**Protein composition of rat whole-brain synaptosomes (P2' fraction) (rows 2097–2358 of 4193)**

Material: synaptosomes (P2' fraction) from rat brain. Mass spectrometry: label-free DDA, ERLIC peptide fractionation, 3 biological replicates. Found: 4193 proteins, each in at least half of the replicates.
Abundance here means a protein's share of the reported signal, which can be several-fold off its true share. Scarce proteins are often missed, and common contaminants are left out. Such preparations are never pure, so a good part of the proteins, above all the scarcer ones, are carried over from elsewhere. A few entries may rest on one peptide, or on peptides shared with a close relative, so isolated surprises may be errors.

2097. Ipo9, Importin 9 (Predicted) [D4A857] — 28 ppm
2098. RGD1306271, Protein RGD1306271 [D3Z9D0] — 28 ppm
2099. Slc20a2, Sodium-dependent phosphate transporter 2 [Q63488] — 28 ppm
2100. Spryd4, SPRY domain-containing protein 4 [Q4FZT8] — 28 ppm
2101. Hcn1, Potassium/sodium hyperpolarization-activated cyclic nucleotide-gated channel 1 [Q9JKB0] — 28 ppm
2102. Galns, N-acetylgalactosamine-6-sulfatase [A0A0G2K4H6] — 28 ppm
2103. Gpsm1, G-protein signalling modulator 1 (AGS3-like, C. elegans), isoform CRA_c [G3V9X2] — 28 ppm
2104. Ndufaf5, Arginine-hydroxylase NDUFAF5, mitochondrial [B2GV71] — 28 ppm
2105. Naxd, ATP-dependent (S)-NAD(P)H-hydrate dehydratase [D4AAT7] — 28 ppm
2106. Exoc8, Exocyst complex component 8 [O54924] — 28 ppm
2107. Fah, Fumarylacetoacetase [P25093] — 28 ppm
2108. Nlrx1, NLR family member X1 [Q5FVQ8] — 28 ppm
2109. Syncrip, Heterogeneous nuclear ribonucleoprotein Q [M0R735] — 28 ppm
2110. Rps28, Small ribosomal subunit protein eS28 [P62859] — 28 ppm
2111. rCG_63708 [A0A0G2JXD0] — 28 ppm
2112. Setd7, Histone-lysine N-methyltransferase SETD7 [D4ADE5] — 28 ppm
2113. Agpat3, 1-acylglycerol-3-phosphate O-acyltransferase 3 (Predicted), isoform CRA_b [G3V648] — 28 ppm
2114. Map3k7cl, Protein Map3k7cl [A0A0G2K9U9] — 28 ppm
2115. Uqcc2, Ubiquinol-cytochrome-c reductase complex assembly factor 2 [B5DFN3] — 28 ppm
2116. Fam81a, Protein FAM81A [D4A7T8] — 28 ppm
2117. Man2c1, Alpha-mannosidase [F1LPQ3] — 28 ppm
2118. Pycr1, Pyrroline-5-carboxylate reductase [D3ZXI0] — 28 ppm
2119. Rpn2, Dolichyl-diphosphooligosaccharide--protein glycosyltransferase subunit 2 [A0A0G2K757] — 28 ppm
2120. Tars, Threonine--tRNA ligase, cytoplasmic [A0A0G2K9V6] — 28 ppm
2121. Ddx1, ATP-dependent RNA helicase DDX1 [Q641Y8] — 28 ppm
2122. Magi2, Membrane-associated guanylate kinase, WW and PDZ domain-containing protein 2 [D3ZY03] — 28 ppm
2123. Dync2h1, Cytoplasmic dynein 2 heavy chain 1 [Q9JJ79] — 28 ppm
2124. Abhd17b, Alpha/beta hydrolase domain-containing protein 17B [Q6AY17] — 28 ppm
2125. Coq6, Ubiquinone biosynthesis monooxygenase COQ6, mitochondrial [Q68FU7] — 28 ppm
2126. Pycr3, Pyrroline-5-carboxylate reductase 3 [Q5PQJ6] — 28 ppm
2127. Blmh, Bleomycin hydrolase [P70645] — 28 ppm
2128. Hapln4, Hyaluronan and proteoglycan link protein 4 (Predicted) [D3Z9H2] — 28 ppm
2129. Thoc5, THO complex subunit 5 homolog [Q68FX7] — 28 ppm
2130. Rnf141, RING finger protein 141 [Q6IV57] — 28 ppm
2131. Rps6, 40S ribosomal protein S6 [M0RD75] — 28 ppm
2132. Cyth1, Cyth1 protein [B2GUV0] — 27 ppm
2133. Vcan, Versican core protein [Q9ERB4] — 27 ppm
2134. Slc25a29, Mitochondrial basic amino acids transporter [Q5HZE0] — 27 ppm
2135. Ptpn23, Tyrosine-protein phosphatase non-receptor type 23 [F1M951] — 27 ppm
2136. Diablo, Diablo homolog (Drosophila) [Q5RK17] — 27 ppm
2137. Tiprl, TIP41-like protein [A2VCX1] — 27 ppm
2138. Pip4k2c, Phosphatidylinositol 5-phosphate 4-kinase type-2 gamma [O88370] — 27 ppm
2139. Arsb, Arylsulfatase B [P50430] — 27 ppm
2140. Adgrl2, Adhesion G protein-coupled receptor L2 [D3ZNG0] — 27 ppm
2141. Tanc2, Protein TANC2 [F1LTE0] — 27 ppm
2142. Scg5, Neuroendocrine protein 7B2 [G3V714] — 27 ppm
2143. Reep2, Receptor expression-enhancing protein [M0R8C1] — 27 ppm
2144. Lrrc4b, Leucine-rich repeat-containing protein 4B [P0CC10] — 27 ppm
2145. Svop, Synaptic vesicle 2-related protein [A0A0G2JZX3] — 27 ppm
2146. Tk2, Protein Tk2 [D3ZGQ2] — 27 ppm
2147. LOC100911291, Protein LOC100911291 [M0R5T7] — 27 ppm
2148. Snx1, Sorting nexin-1 [Q99N27] — 27 ppm
2149. Enah, Enabled homolog (Drosophila) [Q5XHX3] — 27 ppm
2150. Manf, Mesencephalic astrocyte-derived neurotrophic factor [P0C5H9] — 27 ppm
2151. Sec31a, Protein transport protein Sec31A [A0A0G2K0X9] — 27 ppm
2152. Capns1, Calpain small subunit 1 [M0RD20] — 27 ppm
2153. Pfdn4, Prefoldin subunit 4 [M0R5N4] — 27 ppm
2154. Ocrl, Inositol polyphosphate 5-phosphatase OCRL-1 [R9PXS2] — 27 ppm
2155. Iah1, Isoamyl acetate-hydrolyzing esterase 1 homolog [Q711G3] — 27 ppm
2156. Rabl6, Protein Rabl6 [D3ZKQ4] — 27 ppm
2157. Ddost, Dolichyl-diphosphooligosaccharide--protein glycosyltransferase 48 kDa subunit [Q641Y0] — 27 ppm
2158. Arpp21, Arpp-21 protein [Q5FVI0] — 27 ppm
2159. Isca2, Protein Isca2 [D4A4L5] — 27 ppm
2160. Fam185a, Protein Fam185a [M0RDY2] — 27 ppm
2161. Mcat, Protein Mcat [D3ZPF2] — 27 ppm
2162. Serinc1, Serine incorporator 1 [Q7TNK0] — 27 ppm
2163. Cops3, COP9 signalosome complex subunit 3 [Q68FW9] — 27 ppm
2164. LOC100363408, Protein LOC100363408 [D4A9P7] — 27 ppm
2165. Poldip2, DNA-directed polymerase delta interacting protein 2 [E9PT51] — 26 ppm
2166. Ndufaf7, Protein arginine methyltransferase NDUFAF7, mitochondrial [Q5XI79] — 26 ppm
2167. Snx4, Protein Snx4 [E9PU13] — 26 ppm
2168. Elp2, Elongator complex protein 2 [Q496Z0] — 26 ppm
2169. Epn2, Epsin-2 [F1LQ45] — 26 ppm
2170. Ephb3, Eph receptor B3 (Predicted) [D3ZH39] — 26 ppm
2171. Acsl3, Fatty acid CoA ligase Acsl3 [Q63151] — 26 ppm
2172. Rab31, Ras-related protein Rab-31 [Q6GQP4] — 26 ppm
2173. Hnrnpk, Heterogeneous nuclear ribonucleoprotein K [P61980] — 26 ppm
2174. Dao, D-amino-acid oxidase [O35078] — 26 ppm
2175. Cul3, Cullin-3 [A0A0G2JSP3] — 26 ppm
2176. Tmx3, Protein Tmx3 [M0R402] — 26 ppm
2177. Dhtkd1, Uncharacterized protein [A0A0U1RRZ4] — 26 ppm
2178. Mrps7, Small ribosomal subunit protein uS7m [Q5I0K8] — 26 ppm
2179. Ccdc88a, Protein Ccdc88a [D3ZYD7] — 26 ppm
2180. Uqcc1, Protein Uqcc1 [Q32Q54] — 26 ppm
2181. Sybu, Protein Sybu [F1LUC0] — 26 ppm
2182. Srgap3, Protein Srgap3 [F1M5M9] — 26 ppm
2183. Ccdc127, Coiled-coil domain-containing protein 127 [G3V7Q3] — 26 ppm
2184. Araf, Serine/threonine-protein kinase A-Raf [P14056] — 26 ppm
2185. Pecr, Peroxisomal trans-2-enoyl-CoA reductase [Q9WVK3] — 26 ppm
2186. Gbe1, Protein Gbe1 [A0A0G2JTB2] — 26 ppm
2187. Rab22a, Protein Rab22a [B0BN19] — 26 ppm
2188. Nf1, Neurofibromin [F1LM28] — 26 ppm
2189. Cacng3, Voltage-dependent calcium channel gamma-3 subunit [Q8VHX0] — 26 ppm
2190. Gldc, Protein Gldc [A0A0G2JUZ5] — 26 ppm
2191. Coq8a, Atypical kinase COQ8A, mitochondrial [Q5BJQ0] — 26 ppm
2192. Smpdl3b, Protein Smpdl3b [Q4V7D9] — 26 ppm
2193. Lnp, Limb and neural patterns [A0JN29] — 26 ppm
2194. LOC103691423, Protein LOC100361079 [D4A1Q0] — 26 ppm
2195. Lgalsl, Galectin [B4F7A3] — 26 ppm
2196. Prpf19, Pre-mRNA-processing factor 19 [Q9JMJ4] — 26 ppm
2197. Fgf12, Fibroblast growth factor 12 [P61150] — 26 ppm
2198. Slc25a42, Mitochondrial coenzyme A transporter SLC25A42 [B1H271] — 26 ppm
2199. Ppil1, Peptidyl-prolyl cis-trans isomerase [Q4KLI4] — 26 ppm
2200. Trappc4, RCG58353, isoform CRA_e [A0A0G2JSL2] — 26 ppm
2201. Praf2, Protein Praf2 [A0A0G2JTX2] — 26 ppm
2202. Exoc4, Exocyst complex component 4 [M0R649] — 26 ppm
2203. Vamp7, Vesicle-associated membrane protein 7 [Q9JHW5] — 26 ppm
2204. Cse1l, Chromosome segregation 1-like (S. cerevisiae) (Predicted) [D3ZPR0] — 26 ppm
2205. Clip3, Protein Clip3 [D4A507] — 26 ppm
2206. Lrrc59, Leucine-rich repeat-containing protein 59 [Q5RJR8] — 26 ppm
2207. Vcpip1, Deubiquitinating protein VCPIP1 [Q8CF97] — 26 ppm
2208. Tsg101, Tumor susceptibility gene 101 protein [Q6IRE4] — 26 ppm
2209. Slc9a7, Protein Slc9a7 [D3ZCI2] — 25 ppm
2210. Stk39, STE20/SPS1-related proline-alanine-rich protein kinase [O88506] — 25 ppm
2211. Fnbp1l, Formin-binding protein 1-like [F1M742] — 25 ppm
2212. Cnn3, Calponin-3 [P37397] — 25 ppm
2213. Mipep, Mitochondrial intermediate peptidase [F1LPX0] — 25 ppm
2214. Git2, ARF GTPase-activating protein GIT2 [Q66H91] — 25 ppm
2215. Echdc1, Ethylmalonyl-CoA decarboxylase [Q6AYG5] — 25 ppm
2216. Mefv, Pyrin [A0A0G2JXG0] — 25 ppm
2217. Fundc1, FUN14 domain-containing protein 1 [Q5BJS4] — 25 ppm
2218. Txnrd1, Thioredoxin reductase 1, cytoplasmic [O89049] — 25 ppm
2219. Hip1, Huntingtin interacting protein 1, isoform CRA_a [G3V8Y8] — 25 ppm
2220. Mrpl46, Large ribosomal subunit protein mL46 [Q5RK00] — 25 ppm
2221. Crtac1, Protein Crtac1 [F1LQP7] — 25 ppm
2222. Mmaa, Methylmalonic aciduria (Cobalamin deficiency) cblA type (Predicted), isoform CRA_a [D3ZNY3] — 25 ppm
2223. Sparc, SPARC [P16975] — 25 ppm
2224. Rabggta, Geranylgeranyl transferase type-2 subunit alpha [Q08602] — 25 ppm
2225. Hars2, Protein Hars2 [F1M9C9] — 25 ppm
2226. Atp2c1, Calcium-transporting ATPase [F1M9B5] — 25 ppm
2227. Gspt1, G1 to S phase transition 1 [Q6AYD5] — 25 ppm
2228. Fnbp1, Formin-binding protein 1 [Q8R511] — 25 ppm
2229. Fermt2, Protein Fermt2 [A0A0G2JWC7] — 25 ppm
2230. Appl2, DCC-interacting protein 13-beta [B4F779] — 25 ppm
2231. Serpinh1, Serine (Or cysteine) proteinase inhibitor, clade H, member 1, isoform CRA_b [Q5RJR9] — 25 ppm
2232. LOC100910678, Protein LOC100910678 [D3ZP49] — 25 ppm
2233. Pip4p1, Type 1 phosphatidylinositol 4,5-bisphosphate 4-phosphatase [Q5PPM8] — 25 ppm
2234. Igf2r, Insulin-like growth factor 2 receptor, isoform CRA_b [G3V824] — 25 ppm
2235. Cul2, Protein Cul2 [A0A0G2K761] — 25 ppm
2236. Nwd2, Protein Nwd2 [A0A0G2JZT1] — 25 ppm
2237. D3ZMK3, Uncharacterized protein — 25 ppm
2238. Wbp2, WW domain binding protein 2, isoform CRA_b [G3V721] — 25 ppm
2239. Hax1, HCLS1-associated protein X-1 [Q7TSE9] — 25 ppm
2240. Clvs1, Clavesin-1 [F1LRF3] — 25 ppm
2241. Chmp7, CHMP family, member 7 (Predicted), isoform CRA_a [D4A7H9] — 25 ppm
2242. S100a16, Protein S100a16 [B0BMX3] — 25 ppm
2243. Bnip3l, BCL2/adenovirus E1B interacting protein 3-like [Q4G086] — 25 ppm
2244. Ppp1r12a, Protein phosphatase 1 regulatory subunit [A0A0G2JWJ0] — 25 ppm
2245. Camkk2, Calcium/calmodulin-dependent protein kinase kinase 2 [O88831] — 25 ppm
2246. Sgsm1, Protein Sgsm1 [D3ZAS2] — 25 ppm
2247. Atxn10, Ataxin-10 [Q9ER24] — 25 ppm
2248. Adsl, Adenylosuccinate lyase [D3ZW08] — 25 ppm
2249. Mark4, Protein Mark4 [A0A0G2JTD8] — 25 ppm
2250. Akap12, A kinase (PRKA) anchor protein (Gravin) 12, isoform CRA_b [E9PU09] — 24 ppm
2251. Sorcs2, Protein Sorcs2 [D3ZW09] — 24 ppm
2252. Itgb8, Integrin beta [A0A0G2JVU1] — 24 ppm
2253. RGD621098, Protein RGD621098 [A0A0G2JWC6] — 24 ppm
2254. Mrpl43, Mitochondrial ribosomal protein L43 (Predicted), isoform CRA_b [D3ZXF8] — 24 ppm
2255. Tnpo2, Protein Tnpo2 [D3ZER6] — 24 ppm
2256. Lrrtm1, Leucine-rich repeat transmembrane neuronal protein 1 [D4A6D8] — 24 ppm
2257. Mtus2, Protein Mtus2 [A0A0G2K4U7] — 24 ppm
2258. Mrpl15, Mitochondrial ribosomal protein L15 (Predicted), isoform CRA_b [A0A0G2K9B4] — 24 ppm
2259. Dync1i2, Cytoplasmic dynein 1 intermediate chain 2 [Q6AZ35] — 24 ppm
2260. Lamp2, Lysosome-associated membrane glycoprotein 2 [P17046] — 24 ppm
2261. Cd99, Cd99 protein [B4F7A5] — 24 ppm
2262. Psd, PH and SEC7 domain-containing protein 1 [G3V8J5] — 24 ppm
2263. Sidt2, SID1 transmembrane family member 2 [D3ZEH5] — 24 ppm
2264. Mfsd4, Protein Mfsd4 [A0A0G2K6P5] — 24 ppm
2265. RGD1311575, Protein RGD1311575 [D4A5F4] — 24 ppm
2266. Cops5, Protein Cops5 [F7EUU4] — 24 ppm
2267. Tbca, Tubulin-specific chaperone A [Q6PEC1] — 24 ppm
2268. Prps2, Ribose-phosphate pyrophosphokinase 2 [P09330] — 24 ppm
2269. Ppp1r2, Protein phosphatase inhibitor 2 [P50411] — 24 ppm
2270. Ccdc136, Protein Ccdc136 [D4AAR7] — 24 ppm
2271. Psmb7, Proteasome subunit beta type-7 [Q9JHW0] — 24 ppm
2272. Cecr5, Cat eye syndrome chromosome region, candidate 5 homolog (Human) (Predicted) [D3ZQB6] — 24 ppm
2273. Calu, Calumenin [G3V6S3] — 24 ppm
2274. Plxnb1, Protein Plxnb1 [D3ZDX5] — 24 ppm
2275. Sarm1, NAD(+) hydrolase SARM1 [D3ZUM2] — 24 ppm
2276. Nipal3, Protein Nipal3 [D3ZZI0] — 24 ppm
2277. Tp53i11, Tumor protein p53-inducible protein 11 [B3DMA0] — 24 ppm
2278. Scamp4, Secretory carrier membrane protein 4 [Q5EAN5] — 24 ppm
2279. Cdh6, Cadherin-6 [P55280] — 24 ppm
2280. Slc16a7, Monocarboxylate transporter 2 [Q63344] — 24 ppm
2281. Tm9sf2, Transmembrane 9 superfamily member 2 [Q66HG5] — 24 ppm
2282. Pex5l, PEX5-related protein [F1LMT5] — 24 ppm
2283. Aip, AH receptor-interacting protein [Q5FWY5] — 24 ppm
2284. Ndufaf3, NADH dehydrogenase [ubiquinone] 1 alpha subcomplex assembly factor 3 [O08776] — 24 ppm
2285. Reps1, Protein Reps1 [A0A0G2JZY3] — 24 ppm
2286. Tpp1, Tripeptidyl peptidase I [Q642E6] — 24 ppm
2287. Katnb1, Katanin p80 WD40 repeat-containing subunit B1 [A0A0G2JX20] — 24 ppm
2288. Rars2, Protein Rars2 [F7FFR1] — 24 ppm
2289. Exoc3, Exocyst complex component 3 [Q62825] — 24 ppm
2290. Adgrb2, Protein Adgrb2 [A0A0G2K6N2] — 24 ppm
2291. Sms, Protein Sms [Q3MIE9] — 23 ppm
2292. Nans, N-acetylneuraminic acid synthase [B1WC26] — 23 ppm
2293. Hcn2, Potassium/sodium hyperpolarization-activated cyclic nucleotide-gated channel 2 [Q9JKA9] — 23 ppm
2294. Rpl23, Large ribosomal subunit protein uL14 [P62832] — 23 ppm
2295. Chordc1, Cysteine and histidine-rich domain-containing protein 1 [D4A4T9] — 23 ppm
2296. Epha7, Ephrin type-A receptor 7 [P54759] — 23 ppm
2297. Cops8, COP9 signalosome complex subunit 8 [Q6P4Z9] — 23 ppm
2298. Strap, Serine-threonine kinase receptor-associated protein [Q5XIG8] — 23 ppm
2299. Apeh, Acylamino-acid-releasing enzyme [G3V9E4] — 23 ppm
2300. Mrpl28, Protein Mrpl28 [D3ZJY1] — 23 ppm
2301. Tex2, Protein Tex2 [G3V9L1] — 23 ppm
2302. Mrps5, Mitochondrial ribosomal protein S5 (Predicted) [D3ZYT2] — 23 ppm
2303. Asap1, Arf-GAP with SH3 domain, ANK repeat and PH domain-containing protein 1 [A0A0G2JX76] — 23 ppm
2304. Slc25a36, Protein Slc25a36 [D4ACN9] — 23 ppm
2305. Mrpl48, Mitochondrial ribosomal protein L48 (Predicted), isoform CRA_c [D3ZDX7] — 23 ppm
2306. Plekha5, Protein Plekha5 [E9PTG5] — 23 ppm
2307. Arc, Activity-regulated cytoskeleton-associated protein [Q63053] — 23 ppm
2308. Rps18, 40S ribosomal protein S18 [A0A0H2UHT6] — 23 ppm
2309. Selm, Protein Selm [A0A0G2JZZ4] — 23 ppm
2310. Necab2, N-terminal EF-hand calcium-binding protein 2 [F1LQY6] — 23 ppm
2311. Mrps31, Small ribosomal subunit protein mS31 [B0BN56] — 23 ppm
2312. Paip1, Polyadenylate binding protein-interacting protein 1 (Predicted) [D3ZZF8] — 23 ppm
2313. Tnc, Protein Tnc [A0A0G2K1L0] — 23 ppm
2314. Mrpl45, Mitochondrial ribosomal protein L45 (Predicted) [D4A104] — 23 ppm
2315. Mrps18b, Mitochondrial ribosomal protein S18B, isoform CRA_a [F6Q5K7] — 23 ppm
2316. Serbp1, SERPINE1 mRNA-binding protein 1 [Q6AXS5] — 23 ppm
2317. Tbc1d10b, Protein Tbc1d10b [D3ZSY8] — 23 ppm
2318. Adhfe1, Hydroxyacid-oxoacid transhydrogenase, mitochondrial [Q4QQW3] — 23 ppm
2319. Lamtor1, Ragulator complex protein LAMTOR1 [Q6P791] — 23 ppm
2320. Trpv2, Transient receptor potential cation channel subfamily V member 2 [A0A0G2JSH6] — 23 ppm
2321. Rdh11, Protein Rdh11 [Q6AXX5] — 23 ppm
2322. Tomm34, Mitochondrial import receptor subunit TOM34 [Q3KRD5] — 23 ppm
2323. Lrrc47, Protein Lrrc47 [F1LT49] — 23 ppm
2324. Slc25a27, Mitochondrial uncoupling protein 4 [Q6R5J6] — 23 ppm
2325. Neb, Protein Neb [A0A096MK15] — 23 ppm
2326. Ilvbl, IlvB (Bacterial acetolactate synthase)-like (Predicted), isoform CRA_c [D4ACG2] — 23 ppm
2327. Mon2, Protein Mon2 [D3ZCG3] — 23 ppm
2328. Khnyn, Protein Khnyn-ps1 [D3Z8M3] — 23 ppm
2329. Eif2s1, Eukaryotic translation initiation factor 2 subunit 1 [P68101] — 23 ppm
2330. Stk24, Serine/threonine-protein kinase 24 [H9KVF3] — 23 ppm
2331. Endod1, Protein Endod1 [D3ZIP8] — 23 ppm
2332. Kpna6, Importin subunit alpha [A0A0G2JZS1] — 23 ppm
2333. Plcl2, Phosphoinositide phospholipase C [F1M324] — 22 ppm
2334. Exoc5, Exocyst complex component 5 [P97878] — 22 ppm
2335. Selo, Protein Selo [A0A0G2K1N9] — 22 ppm
2336. Arsa, Arylsulfatase A [Q32KK2] — 22 ppm
2337. Tmem132b, Protein Tmem132b [A0A0G2K3D9] — 22 ppm
2338. Gucy1b1, Guanylate cyclase soluble subunit beta-1 [P20595] — 22 ppm
2339. Sacs, Protein Sacs [D4A1D3] — 22 ppm
2340. Adcy1, Adenylate cyclase 1 (Predicted) [D4A3N4] — 22 ppm
2341. Lcmt1, Leucine carboxyl methyltransferase 1 [G3V7V9] — 22 ppm
2342. Hars, Dead end homolog 1 (Zebrafish) [Q4QQV4] — 22 ppm
2343. Trim41, Protein Trim41 [F1LMK2] — 22 ppm
2344. Mcts1, Malignant T-cell-amplified sequence [A0A0G2K724] — 22 ppm
2345. LOC689899, Protein LOC689899 [D3ZTH8] — 22 ppm
2346. Plch2, Phosphoinositide phospholipase C [D4AAX6] — 22 ppm
2347. Rab3gap2, Rab3 GTPase-activating protein non-catalytic subunit [F1LMT8] — 22 ppm
2348. Tmem160, Protein Tmem160 [D3ZZU4] — 22 ppm
2349. Daam1, Dishevelled associated activator of morphogenesis 1 (Predicted) [D4ABM3] — 22 ppm
2350. Adprh, ADP-ribosylhydrolase ARH1 [Q02589] — 22 ppm
2351. Rpl11, Large ribosomal subunit protein uL5 [P62914] — 22 ppm
2352. Yars1, Tyrosine--tRNA ligase, cytoplasmic [Q4KM49] — 22 ppm
2353. Lta4h, Leukotriene A-4 hydrolase [P30349] — 22 ppm
2354. Mrpl37, Large ribosomal subunit protein mL37 [Q6AXT0] — 22 ppm
2355. Papd7, Polymerase (DNA directed) sigma (Predicted) [D3ZSY1] — 22 ppm
2356. Them6, Protein THEM6 [Q5XIE1] — 22 ppm
2357. Ptk2, Focal adhesion kinase 1 [A0A0G2KAT5] — 22 ppm
2358. Trim32, Protein Trim32 [Q66H79] — 22 ppm